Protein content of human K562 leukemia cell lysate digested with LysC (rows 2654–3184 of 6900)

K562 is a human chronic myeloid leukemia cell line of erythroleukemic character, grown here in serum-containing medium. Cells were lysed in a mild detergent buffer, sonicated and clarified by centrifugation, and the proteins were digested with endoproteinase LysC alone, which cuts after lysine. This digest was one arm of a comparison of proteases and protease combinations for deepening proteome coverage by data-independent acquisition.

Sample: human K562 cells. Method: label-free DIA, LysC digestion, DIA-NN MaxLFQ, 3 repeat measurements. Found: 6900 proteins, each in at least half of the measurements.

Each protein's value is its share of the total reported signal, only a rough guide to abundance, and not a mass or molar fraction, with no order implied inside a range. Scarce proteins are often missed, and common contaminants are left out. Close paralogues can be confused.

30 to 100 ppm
AARS2 (Alanine--tRNA ligase, mitochondrial)
AGFG2 (Arf-GAP domain and FG repeat-containing protein 2)
ARL15 (ADP-ribosylation factor-like protein 15)
BAIAP2 (BAR/IMD domain-containing adapter protein 2)
CDC42BPA (Serine/threonine-protein kinase MRCK alpha)
CDYL (Chromodomain Y-like protein)
CELF2 (CUGBP Elav-like family member 2)
CFDP1 (Craniofacial development protein 1)
CHAF1B (Chromatin assembly factor 1 subunit B)
CHID1 (Chitinase domain-containing protein 1)
CHRAC1 (Chromatin accessibility complex protein 1)
CPPED1 (Serine/threonine-protein phosphatase CPPED1)
ECHDC3 (Enoyl-CoA hydratase domain-containing protein 3, mitochondrial)
EIF2AK4 (eIF-2-alpha kinase GCN2)
ELAC2 (Zinc phosphodiesterase ELAC protein 2)
EMC2 (ER membrane protein complex subunit 2)
EMC8 (ER membrane protein complex subunit 8)
GGH (Gamma-glutamyl hydrolase)
GIGYF2 (GRB10-interacting GYF protein 2)
GMPPA (Mannose-1-phosphate guanylyltransferase regulatory subunit alpha)
GMPR2 (GMP reductase 2)
HDAC6 (Protein deacetylase HDAC6)
JPT1 (Jupiter microtubule associated homolog 1)
JPT2 (Jupiter microtubule associated homolog 2)
LCMT1 (Leucine carboxyl methyltransferase 1)
LRRC57 (Leucine-rich repeat-containing protein 57)
LRWD1 (Leucine-rich repeat and WD repeat-containing protein 1)
LSM14B (Protein LSM14 homolog B)
MADD (MAP kinase-activating death domain protein)
MED15 (Mediator of RNA polymerase II transcription subunit 15)
METTL13 (eEF1A lysine and N-terminal methyltransferase)
MID1IP1 (Mid1-interacting protein 1)
MRPL2 (Large ribosomal subunit protein uL2m)
MRPL32 (Large ribosomal subunit protein bL32m)
MTX2 (Metaxin-2)
NCKAP1 (Nck-associated protein 1)
NDUFA12 (NADH dehydrogenase [ubiquinone] 1 alpha subcomplex subunit 12)
NHP2 (H/ACA ribonucleoprotein complex subunit 2)
NUDT1 (Oxidized purine nucleoside triphosphate hydrolase)
PET100 (Protein PET100 homolog, mitochondrial)
PLIN2 (Perilipin-2)
PRCC (Proline-rich protein PRCC)
RNF214 (RING finger protein 214)
ROCK2 (Rho-associated protein kinase 2)
RSRC2 (Arginine/serine-rich coiled-coil protein 2)
SCYL1 (N-terminal kinase-like protein)
SIN3A (Paired amphipathic helix protein Sin3a)
SLC4A1AP (Kanadaptin)
STAU2 (Double-stranded RNA-binding protein Staufen homolog 2)
STT3B (Dolichyl-diphosphooligosaccharide--protein glycosyltransferase subunit STT3B)
SULT1A1 (Sulfotransferase 1A1)
TRIT1 (tRNA dimethylallyltransferase)
ZNF618 (Zinc finger protein 618)
ZNF787 (Zinc finger protein 787)

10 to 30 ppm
AAR2 (Protein AAR2 homolog)
ABCF3 (ATP-binding cassette sub-family F member 3)
ABHD16A (Phosphatidylserine lipase ABHD16A)
ABL1 (Tyrosine-protein kinase ABL1)
ACAA2 (3-ketoacyl-CoA thiolase, mitochondrial)
ACAD9 (Complex I assembly factor ACAD9, mitochondrial)
ACADS (Short-chain specific acyl-CoA dehydrogenase, mitochondrial)
ADAM10 (Disintegrin and metalloproteinase domain-containing protein 10)
ADD2 (Beta-adducin)
ADD3 (Gamma-adducin)
AHCTF1 (Protein ELYS)
AKAP1 (A-kinase anchor protein 1, mitochondrial)
AKAP9 (A-kinase anchor protein 9)
ALG5 (Dolichyl-phosphate beta-glucosyltransferase)
ALKBH8 (tRNA (carboxymethyluridine(34)-5-O)-methyltransferase ALKBH8)
AMMECR1 (Nuclear protein AMMECR1)
AMPD2 (AMP deaminase 2)
ANAPC5 (Anaphase-promoting complex subunit 5)
ANKHD1 (Ankyrin repeat and KH domain-containing protein 1)
ANKRD17 (Ankyrin repeat domain-containing protein 17)
ANKRD54 (Ankyrin repeat domain-containing protein 54)
ANTXR2 (Anthrax toxin receptor 2)
ANXA4 (Annexin A4)
ANXA6 (Annexin A6)
AQR (RNA helicase aquarius)
ARFIP1 (Arfaptin-1)
ARHGAP17 (Rho GTPase-activating protein 17)
ARHGAP18 (Rho GTPase-activating protein 18)
ARID3B (AT-rich interactive domain-containing protein 3B)
ARL8A (ADP-ribosylation factor-like protein 8A)
ARMC1 (Armadillo repeat-containing protein 1)
ARMC10 (Armadillo repeat-containing protein 10)
ASAP1 (Arf-GAP with SH3 domain, ANK repeat and PH domain-containing protein 1)
ATL2 (Atlastin-2)
ATP2A3 (Sarcoplasmic/endoplasmic reticulum calcium ATPase 3)
ATP2B1 (Plasma membrane calcium-transporting ATPase 1)
ATP6V0A1 (V-type proton ATPase 116 kDa subunit a 1)
ATXN7L3B (Ataxin-7-like protein 3B)
AURKAIP1 (Small ribosomal subunit protein mS38)
BABAM1 (BRISC and BRCA1-A complex member 1)
BAIAP2L1 (BAR/IMD domain-containing adapter protein 2-like 1)
BCAP29 (B-cell receptor-associated protein 29)
BCKDK (Branched-chain alpha-ketoacid dehydrogenase kinase)
BCL10 (B-cell lymphoma/leukemia 10)
BCS1L (Mitochondrial chaperone BCS1)
BLOC1S5 (Biogenesis of lysosome-related organelles complex 1 subunit 5)
BPHL (Serine hydrolase BPHL)
BRD8 (Bromodomain-containing protein 8)
BUB1 (Mitotic checkpoint serine/threonine-protein kinase BUB1)
C17orf75 (Protein Njmu-R1)
C2orf49 (Ashwin)
C3 (Complement C3)
C7orf25 (UPF0415 protein C7orf25)
C8orf33 (UPF0488 protein C8orf33)
CA2 (Carbonic anhydrase 2)
CASC3 (Protein CASC3)
CBL (E3 ubiquitin-protein ligase CBL)
CBLL1 (E3 ubiquitin-protein ligase Hakai)
CCDC71L (Coiled-coil domain-containing protein 71L)
CCDC88A (Girdin)
CCDC91 (Coiled-coil domain-containing protein 91)
CCNA2 (Cyclin-A2)
CCZ1B/CCZ1 (Vacuolar fusion protein CCZ1 homolog B)
CD46 (Membrane cofactor protein)
CDC123 (Translation initiation factor eIF2 assembly protein)
CDC34 (Ubiquitin-conjugating enzyme E2 R1)
CDC45 (Cell division control protein 45 homolog)
CDCA8 (Borealin)
CDKAL1 (Threonylcarbamoyladenosine tRNA methylthiotransferase)
CDKN2AIP (CDKN2A-interacting protein)
CEBPB (CCAAT/enhancer-binding protein beta)
CEP192 (Centrosomal protein of 192 kDa)
CEP290 (Centrosomal protein of 290 kDa)
CERT1 (Ceramide transfer protein)
CHD3 (Chromodomain-helicase-DNA-binding protein 3)
CHMP3 (Charged multivesicular body protein 3)
CHURC1 (Protein Churchill)
CIAO2B (Cytosolic iron-sulfur assembly component 2B)
CLASP2 (CLIP-associating protein 2)
CLIP1 (CAP-Gly domain-containing linker protein 1)
CLPTM1 (Putative lipid scramblase CLPTM1)
CLPTM1L (Lipid scramblase CLPTM1L)
CMC1 (COX assembly mitochondrial protein homolog)
CMC2 (COX assembly mitochondrial protein 2 homolog)
CMSS1 (Protein CMSS1)
CNOT10 (CCR4-NOT transcription complex subunit 10)
CNOT2 (CCR4-NOT transcription complex subunit 2)
COG1 (Conserved oligomeric Golgi complex subunit 1)
COLGALT2 (Procollagen galactosyltransferase 2)
COX7A2L (Cytochrome c oxidase subunit 7A2-like, mitochondrial)
CRK (Adapter molecule crk)
CRNKL1 (Crooked neck-like protein 1)
CTSH (Pro-cathepsin H)
CWC22 (Pre-mRNA-splicing factor CWC22 homolog)
CWF19L2 (CWF19-like protein 2)
CYFIP1 (Cytoplasmic FMR1-interacting protein 1)
DCAF13 (DDB1- and CUL4-associated factor 13)
DCP1A (mRNA-decapping enzyme 1A)
DCTN5 (Dynactin subunit 5)
DCUN1D5 (DCN1-like protein 5)
DDX20 (Probable ATP-dependent RNA helicase DDX20)
DDX24 (ATP-dependent RNA helicase DDX24)
DDX52 (Probable ATP-dependent RNA helicase DDX52)
DDX54 (ATP-dependent RNA helicase DDX54)
DENND6A (Protein DENND6A)
DHRS11 (Dehydrogenase/reductase SDR family member 11)
DHRS3 (Short-chain dehydrogenase/reductase 3)
DHX29 (ATP-dependent RNA helicase DHX29)
DNAAF5 (Dynein axonemal assembly factor 5)
DNAJC1 (DnaJ homolog subfamily C member 1)
DNAJC12 (DnaJ homolog subfamily C member 12)
DNAJC13 (DnaJ homolog subfamily C member 13)
DNAJC17 (DnaJ homolog subfamily C member 17)
DOCK8 (Dedicator of cytokinesis protein 8)
DPCD (Protein DPCD)
DPP9 (Dipeptidyl peptidase 9)
DRG2 (Developmentally-regulated GTP-binding protein 2)
DROSHA (Ribonuclease 3)
DYRK1A (Dual specificity tyrosine-phosphorylation-regulated kinase 1A)
ECE1 (Endothelin-converting enzyme 1)
EHD2 (EH domain-containing protein 2)
EIF1AD (Probable RNA-binding protein EIF1AD)
EIF2AK2 (Interferon-induced, double-stranded RNA-activated protein kinase)
ELP1 (Elongator complex protein 1)
ERCC3 (General transcription and DNA repair factor IIH helicase/translocase subunit XPB)
ERCC6 (DNA excision repair protein ERCC-6)
ETFDH (Electron transfer flavoprotein-ubiquinone oxidoreductase, mitochondrial)
EXOC1 (Exocyst complex component 1)
EXOC4 (Exocyst complex component 4)
FAHD1 (Oxaloacetate tautomerase FAHD1, mitochondrial)
FAM53C (Protein FAM53C)
FAM83A (Protein FAM83A)
FKBPL (FK506-binding protein-like)
FMR1 (Fragile X messenger ribonucleoprotein 1)
FXN (Frataxin, mitochondrial)
GABPB1 (GA-binding protein subunit beta-1)
GALK2 (N-acetylgalactosamine kinase)
GBE1 (1,4-alpha-glucan-branching enzyme)
GBF1 (Golgi-specific brefeldin A-resistance guanine nucleotide exchange factor 1)
GCDH (Glutaryl-CoA dehydrogenase, mitochondrial)
GET4 (Golgi to ER traffic protein 4 homolog)
GGA3 (ADP-ribosylation factor-binding protein GGA3)
GID8 (Glucose-induced degradation protein 8 homolog)
GINS3 (DNA replication complex GINS protein PSF3)
GINS4 (DNA replication complex GINS protein SLD5)
GLG1 (Golgi apparatus protein 1)
GMNN (Geminin)
GMPR (GMP reductase 1)
GNAI2 (Guanine nucleotide-binding protein G(i) subunit alpha-2)
GPN1 (GPN-loop GTPase 1)
GRIPAP1 (GRIP1-associated protein 1)
GSK3A (Glycogen synthase kinase-3 alpha)
GTF2E1 (General transcription factor IIE subunit 1)
GTF2E2 (Transcription initiation factor IIE subunit beta)
GTF3C1 (General transcription factor 3C polypeptide 1)
HAUS2 (HAUS augmin-like complex subunit 2)
HBQ1 (Hemoglobin subunit theta-1)
HDDC3 (Guanosine-3',5'-bis(diphosphate) 3'-pyrophosphohydrolase MESH1)
HIKESHI (Protein Hikeshi)
HINT2 (Adenosine 5'-monophosphoramidase HINT2)
HINT3 (Adenosine 5'-monophosphoramidase HINT3)
HIRIP3 (HIRA-interacting protein 3)
HLTF (Helicase-like transcription factor)
HMGN2 (Non-histone chromosomal protein HMG-17)
HMGN5 (High mobility group nucleosome-binding domain-containing protein 5)
HOOK3 (Protein Hook homolog 3)
HS2ST1 (Heparan sulfate 2-O-sulfotransferase 1)
HSD17B12 (Very-long-chain 3-oxoacyl-CoA reductase)
ILK (Scaffold protein ILK)
INTS11 (Integrator complex subunit 11)
INTS13 (Integrator complex subunit 13)
INTS14 (Integrator complex subunit 14)
INTS3 (Integrator complex subunit 3)
INTS9 (Integrator complex subunit 9)
IREB2 (Iron-responsive element-binding protein 2)
IRF2BP1 (Interferon regulatory factor 2-binding protein 1)
ISCU (Iron-sulfur cluster assembly enzyme ISCU)
ISY1 (Pre-mRNA-splicing factor ISY1 homolog)
ITPR1 (Inositol 1,4,5-trisphosphate-gated calcium channel ITPR1)
KDM8 (Bifunctional peptidase and arginyl-hydroxylase JMJD5)
KIF14 (Kinesin-like protein KIF14)
KIF20B (Kinesin-like protein KIF20B)
KIF22 (Kinesin-like protein KIF22)
KIFC1 (Kinesin-like protein KIFC1)
KNOP1 (Lysine-rich nucleolar protein 1)
KTI12 (Protein KTI12 homolog)
LAMTOR2 (Ragulator complex protein LAMTOR2)
LANCL2 (LanC-like protein 2)
LARP4 (La-related protein 4)
LDAH (Lipid droplet-associated hydrolase)
LEO1 (RNA polymerase-associated protein LEO1)
LGALS8 (Galectin-8)
LIN7C (Protein lin-7 homolog C)
LRPAP1 (Alpha-2-macroglobulin receptor-associated protein)
LRRC40 (Leucine-rich repeat-containing protein 40)
LSM5 (U6 snRNA-associated Sm-like protein LSm5)
LTN1 (E3 ubiquitin-protein ligase listerin)
LYN (Tyrosine-protein kinase Lyn)
MAGEA9 (Melanoma-associated antigen 9)
MAGED2 (Melanoma-associated antigen D2)
MAGT1 (Dolichyl-diphosphooligosaccharide--protein glycosyltransferase subunit MAGT1)
MAIP1 (m-AAA protease-interacting protein 1, mitochondrial)
MAN1A1 (Mannosyl-oligosaccharide 1,2-alpha-mannosidase IA)
MAN1A2 (Mannosyl-oligosaccharide 1,2-alpha-mannosidase IB)
MAP3K7 (Mitogen-activated protein kinase kinase kinase 7)
MAP7D1 (MAP7 domain-containing protein 1)
MAPKAPK2 (MAP kinase-activated protein kinase 2)
MAX (Protein max)
MCCC1 (Methylcrotonoyl-CoA carboxylase subunit alpha, mitochondrial)
ME1 (NADP-dependent malic enzyme)
MECP2 (Methyl-CpG-binding protein 2)
MGST1 (Microsomal glutathione S-transferase 1)
MIA2 (Melanoma inhibitory activity protein 2)
MIA3 (Transport and Golgi organization protein 1 homolog)
MINPP1 (Multiple inositol polyphosphate phosphatase 1)
MIS18A (Protein Mis18-alpha)
MMTAG2 (Multiple myeloma tumor-associated protein 2)
MOB3A (MOB kinase activator 3A)
MOGS (Mannosyl-oligosaccharide glucosidase)
MORF4L1 (Mortality factor 4-like protein 1)
MORF4L2 (Mortality factor 4-like protein 2)
MPZL1 (Myelin protein zero-like protein 1)
MRI1 (Methylthioribose-1-phosphate isomerase)
MRM1 (rRNA methyltransferase 1, mitochondrial)
MRPL13 (Large ribosomal subunit protein uL13m)
MRPL30 (Large ribosomal subunit protein uL30m)
MRPL42 (Large ribosomal subunit protein mL42)
MRPL57 (Large ribosomal subunit protein mL63)
MRPS18C (Small ribosomal subunit protein bS18m)
MT-ATP8 (ATP synthase F(0) complex subunit 8)
MTA3 (Metastasis-associated protein MTA3)
MTPAP (Poly(A) RNA polymerase, mitochondrial)
MYO1D (Unconventional myosin-Id)
NAGA (Alpha-N-acetylgalactosaminidase)
NAGK (N-acetyl-D-glucosamine kinase)
NBN (Nibrin)
NCBP3 (Nuclear cap-binding protein subunit 3)
NDUFA11 (NADH dehydrogenase [ubiquinone] 1 alpha subcomplex subunit 11)
NDUFB8 (NADH dehydrogenase [ubiquinone] 1 beta subcomplex subunit 8, mitochondrial)
NECTIN2 (Nectin-2)
NEK9 (Serine/threonine-protein kinase Nek9)
NELFB (Negative elongation factor B)
NENF (Neudesin)
NF1 (Neurofibromin)
NFATC3 (Nuclear factor of activated T-cells, cytoplasmic 3)
NFS1 (Cysteine desulfurase)
NFXL1 (NF-X1-type zinc finger protein NFXL1)
NFYA (Nuclear transcription factor Y subunit alpha)
NHLRC2 (NHL repeat-containing protein 2)
NISCH (Nischarin)
NMI (N-myc-interactor)
NOL10 (Nucleolar protein 10)
NOP14 (Nucleolar protein 14)
NRF1 (Nuclear respiratory factor 1)
NSUN5 (28S rRNA (cytosine-C(5))-methyltransferase)
NUB1 (NEDD8 ultimate buster 1)
NUBP2 (Cytosolic Fe-S cluster assembly factor NUBP2)
NUDCD3 (NudC domain-containing protein 3)
NUDT9 (ADP-ribose pyrophosphatase, mitochondrial)
NUMB (Protein numb homolog)
NUP42 (Nucleoporin NUP42)
NVL (Nuclear valosin-containing protein-like)
OGFOD2 (2-oxoglutarate and iron-dependent oxygenase domain-containing protein 2)
OGFR (Opioid growth factor receptor)
OPA3 (Optic atrophy 3 protein)
ORC2 (Origin recognition complex subunit 2)
ORC3 (Origin recognition complex subunit 3)
OXA1L (Mitochondrial inner membrane protein OXA1L)
PALS2 (Protein PALS2)
PANK4 (4'-phosphopantetheine phosphatase)
PAPOLA (Poly(A) polymerase alpha)
PARN (Poly(A)-specific ribonuclease PARN)
PBRM1 (Protein polybromo-1)
PCYOX1 (Prenylcysteine oxidase 1)
PCYT1A (Choline-phosphate cytidylyltransferase A)
PDIA5 (Protein disulfide-isomerase A5)
PDPR (Pyruvate dehydrogenase phosphatase regulatory subunit, mitochondrial)
PEPD (Xaa-Pro dipeptidase)
PFKFB2 (6-phosphofructo-2-kinase/fructose-2,6-bisphosphatase 2)
PFKM (ATP-dependent 6-phosphofructokinase, muscle type)
PGPEP1 (Pyroglutamyl-peptidase 1)
PHLDB1 (Pleckstrin homology-like domain family B member 1)
PIGS (GPI-anchor transamidase component PIGS)
PLCD1 (1-phosphatidylinositol 4,5-bisphosphate phosphodiesterase delta-1)
PLEKHF2 (Pleckstrin homology domain-containing family F member 2)
PLK1 (Serine/threonine-protein kinase PLK1)
PLOD1 (Procollagen-lysine,2-oxoglutarate 5-dioxygenase 1)
PMS1 (PMS1 protein homolog 1)
PMVK (Phosphomevalonate kinase)
POLD2 (DNA polymerase delta subunit 2)
POLR1G (DNA-directed RNA polymerase I subunit RPA34)
POLR2L (DNA-directed RNA polymerases I, II, and III subunit RPABC5)
POP4 (Ribonuclease P protein subunit p29)
PPIL3 (Peptidyl-prolyl cis-trans isomerase-like 3)
PPIP5K2 (Inositol hexakisphosphate and diphosphoinositol-pentakisphosphate kinase 2)
PPOX (Protoporphyrinogen oxidase)
PPP2R5C (Serine/threonine-protein phosphatase 2A 56 kDa regulatory subunit gamma isoform)
PPP3CC (Serine/threonine-protein phosphatase 2B catalytic subunit gamma isoform)
PPP3R1 (Calcineurin subunit B type 1)
PPP4R2 (Serine/threonine-protein phosphatase 4 regulatory subunit 2)
PRCP (Lysosomal Pro-X carboxypeptidase)
PREPL (Prolyl endopeptidase-like)
PRIM1 (DNA primase small subunit)
PRIM2 (DNA primase large subunit)
PRKCA (Protein kinase C alpha type)
PRKD2 (Serine/threonine-protein kinase D2)
PRUNE1 (Exopolyphosphatase PRUNE1)
PTER (N-acetyltaurine hydrolase)
PTGR2 (Prostaglandin reductase 2)
PTPN12 (Tyrosine-protein phosphatase non-receptor type 12)
PTPN23 (Tyrosine-protein phosphatase non-receptor type 23)
PTTG1IP (Pituitary tumor-transforming gene 1 protein-interacting protein)
PUM2 (Pumilio homolog 2)
PWP2 (Periodic tryptophan protein 2 homolog)
PXN (Paxillin)
PYCARD (Apoptosis-associated speck-like protein containing a CARD)
PYGB (Glycogen phosphorylase, brain form)
QRICH1 (Transcriptional regulator QRICH1)
RAB18 (Ras-related protein Rab-18)
RAB31 (Ras-related protein Rab-31)
RAB3GAP1 (Rab3 GTPase-activating protein catalytic subunit)
RAB3GAP2 (Rab3 GTPase-activating protein non-catalytic subunit)
RAB3IL1 (Guanine nucleotide exchange factor for Rab-3A)
RAB9A (Ras-related protein Rab-9A)
RABGAP1 (Rab GTPase-activating protein 1)
RABGGTB (Geranylgeranyl transferase type-2 subunit beta)
RABL6 (Rab-like protein 6)
RANBP9 (Ran-binding protein 9)
RAPGEF2 (Rap guanine nucleotide exchange factor 2)
RB1 (Retinoblastoma-associated protein)
RB1CC1 (RB1-inducible coiled-coil protein 1)
RBBP6 (E3 ubiquitin-protein ligase RBBP6)
RBM12B (RNA-binding protein 12B)
RBM33 (RNA-binding protein 33)
RBM38 (RNA-binding protein 38)
RCSD1 (CapZ-interacting protein)
RECQL5 (ATP-dependent DNA helicase Q5)
REXO4 (RNA exonuclease 4)
RFC3 (Replication factor C subunit 3)
RHAG (Ammonium transporter Rh type A)
RING1 (E3 ubiquitin-protein ligase RING1)
RIOK1 (Serine/threonine-protein kinase RIO1)
RIOX2 (Ribosomal oxygenase 2)
RMND5A (E3 ubiquitin-protein transferase RMND5A)
RNASEH2A (Ribonuclease H2 subunit A)
RNF40 (E3 ubiquitin-protein ligase BRE1B)
RPP14 (Ribonuclease P protein subunit p14)
RRAS2 (Ras-related protein R-Ras2)
RRM2 (Ribonucleoside-diphosphate reductase subunit M2)
RSBN1 (Lysine-specific demethylase 9)
RSBN1L (Lysine-specific demethylase RSBN1L)
RWDD1 (RWD domain-containing protein 1)
SCAF11 (Protein SCAF11)
SCAMP1 (Secretory carrier-associated membrane protein 1)
SCARB1 (Scavenger receptor class B member 1)
SCD (Stearoyl-CoA desaturase)
SEC24D (Protein transport protein Sec24D)
SESN2 (Sestrin-2)
SFSWAP (Splicing factor, suppressor of white-apricot homolog)
SH3BGRL2 (SH3 domain-binding glutamic acid-rich-like protein 2)
SHPRH (E3 ubiquitin-protein ligase SHPRH)
SIRT1 (NAD-dependent protein deacetylase sirtuin-1)
SLC25A11 (Mitochondrial 2-oxoglutarate/malate carrier protein)
SLC25A12 (Electrogenic aspartate/glutamate antiporter SLC25A12, mitochondrial)
SLC25A20 (Mitochondrial carnitine/acylcarnitine carrier protein)
SLC9A1 (Sodium/hydrogen exchanger 1)
SLU7 (Pre-mRNA-splicing factor SLU7)
SLX9 (Ribosome biogenesis protein SLX9 homolog)
SMAP1 (Stromal membrane-associated protein 1)
SMARCAD1 (SWI/SNF-related matrix-associated actin-dependent regulator of chromatin subfamily A containing DEAD/H box 1)
SMARCD1 (SWI/SNF-related matrix-associated actin-dependent regulator of chromatin subfamily D member 1)
SMIM20 (Small integral membrane protein 20)
SMN1 (Survival motor neuron protein)
SNTA1 (Alpha-1-syntrophin)
SORT1 (Sortilin)
SPAG7 (Sperm-associated antigen 7)
SPR (Sepiapterin reductase)
SQLE (Squalene monooxygenase)
SRSF8 (Serine/arginine-rich splicing factor 8)
SSBP3 (Single-stranded DNA-binding protein 3)
STAMBP (STAM-binding protein)
STAT6 (Signal transducer and activator of transcription 6)
STEEP1 (STING ER exit protein)
STK4 (Serine/threonine-protein kinase 4)
STT3A (Dolichyl-diphosphooligosaccharide--protein glycosyltransferase subunit STT3A)
STX17 (Syntaxin-17)
STX18 (Syntaxin-18)
STX4 (Syntaxin-4)
STXBP5 (Syntaxin-binding protein 5)
SUPT6H (Transcription elongation factor SPT6)
SYF2 (Pre-mRNA-splicing factor SYF2)
SYPL1 (Synaptophysin-like protein 1)
TAB1 (TGF-beta-activated kinase 1 and MAP3K7-binding protein 1)
TACC1 (Transforming acidic coiled-coil-containing protein 1)
TADA1 (Transcriptional adapter 1)
TAF10 (Transcription initiation factor TFIID subunit 10)
TAMM41 (Phosphatidate cytidylyltransferase, mitochondrial)
TCAF1 (TRPM8 channel-associated factor 1)
TERF2 (Telomeric repeat-binding factor 2)
TERF2IP (Telomeric repeat-binding factor 2-interacting protein 1)
TFCP2 (Alpha-globin transcription factor CP2)
THEM4 (Acyl-coenzyme A thioesterase THEM4)
TIMM21 (Mitochondrial import inner membrane translocase subunit Tim21)
TIMMDC1 (Complex I assembly factor TIMMDC1, mitochondrial)
TIMP1 (Metalloproteinase inhibitor 1)
TKFC (Triokinase/FMN cyclase)
TMED4 (Transmembrane emp24 domain-containing protein 4)
TMEM33 (Transmembrane protein 33)
TMEM38B (Trimeric intracellular cation channel type B)
TMEM70 (Transmembrane protein 70, mitochondrial)
TMT1A (Thiol S-methyltransferase TMT1A)
TNIK (TRAF2 and NCK-interacting protein kinase)
TOE1 (Target of EGR1 protein 1)
TOLLIP (Toll-interacting protein)
TOMM7 (Mitochondrial import receptor subunit TOM7 homolog)
TRAF2 (TNF receptor-associated factor 2)
TRAFD1 (TRAF-type zinc finger domain-containing protein 1)
TRAPPC4 (Trafficking protein particle complex subunit 4)
TRAPPC6B (Trafficking protein particle complex subunit 6B)
TRIM24 (Transcription intermediary factor 1-alpha)
TRIM32 (E3 ubiquitin-protein ligase TRIM32)
TRIM33 (E3 ubiquitin-protein ligase TRIM33)
TRIP11 (Thyroid receptor-interacting protein 11)
TRIP13 (Pachytene checkpoint protein 2 homolog)
TRIP6 (Thyroid receptor-interacting protein 6)
TRMT1 (tRNA (guanine(26)-N(2))-dimethyltransferase)
TRPV2 (Transient receptor potential cation channel subfamily V member 2)
TSC22D3 (TSC22 domain family protein 3)
TSTD2 (Thiosulfate sulfurtransferase/rhodanese-like domain-containing protein 2)
TXNL4A (Thioredoxin-like protein 4A)
TXNRD2 (Thioredoxin reductase 2, mitochondrial)
UBE2Z (Ubiquitin-conjugating enzyme E2 Z)
UBE3A (Ubiquitin-protein ligase E3A)
UBE4A (Ubiquitin conjugation factor E4 A)
UBP1 (Upstream-binding protein 1)
UBXN6 (UBX domain-containing protein 6)
UFSP2 (Ufm1-specific protease 2)
UGDH (UDP-glucose 6-dehydrogenase)
UHRF1 (E3 ubiquitin-protein ligase UHRF1)
URGCP (Up-regulator of cell proliferation)
USF2 (Upstream stimulatory factor 2)
USP36 (Ubiquitin carboxyl-terminal hydrolase 36)
USP4 (Ubiquitin carboxyl-terminal hydrolase 4)
UTP11 (Probable U3 small nucleolar RNA-associated protein 11)
UTP14A (U3 small nucleolar RNA-associated protein 14 homolog A)
UTP18 (U3 small nucleolar RNA-associated protein 18 homolog)
UXT (Protein UXT)
VEZF1 (Vascular endothelial zinc finger 1)
VIRMA (Protein virilizer homolog)
VPS16 (Vacuolar protein sorting-associated protein 16 homolog)
VPS33B (Vacuolar protein sorting-associated protein 33B)
VPS36 (Vacuolar protein-sorting-associated protein 36)
WAPL (Wings apart-like protein homolog)
WARS2 (Tryptophan--tRNA ligase, mitochondrial)
WASF2 (Actin-binding protein WASF2)
WASHC2C (WASH complex subunit 2C)
WASHC4 (WASH complex subunit 4)
WDR26 (WD repeat-containing protein 26)
WDR45 (WD repeat domain phosphoinositide-interacting protein 4)
WDR48 (WD repeat-containing protein 48)
WDR55 (WD repeat-containing protein 55)
WEE1 (Wee1-like protein kinase)
WIZ (Protein Wiz)
WRNIP1 (ATPase WRNIP1)
XAB2 (Pre-mRNA-splicing factor SYF1)
XPC (DNA repair protein complementing XP-C cells)
YES1 (Tyrosine-protein kinase Yes)
YJU2 (Splicing factor YJU2)
YOD1 (Ubiquitin thioesterase OTU1)
ZC3H14 (Zinc finger CCCH domain-containing protein 14)
ZCCHC3 (Zinc finger CCHC domain-containing protein 3)
ZGPAT (Zinc finger CCCH-type with G patch domain-containing protein)
ZMYND8 (MYND-type zinc finger-containing chromatin reader ZMYND8)
ZNF280C (Zinc finger protein 280C)
ZNF318 (Zinc finger protein 318)
ZNF330 (Zinc finger protein 330)
ZNF451 (E3 SUMO-protein ligase ZNF451)